# Imidazole-4-acetic acid

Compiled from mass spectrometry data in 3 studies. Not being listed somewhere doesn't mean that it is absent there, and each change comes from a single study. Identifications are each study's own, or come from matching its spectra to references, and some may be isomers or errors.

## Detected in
* fruit (Eriobotrya japonica) [1 study]
* IMR-90 cells (Homo sapiens) [1 study]
* blood plasma (Mus musculus) [1 study]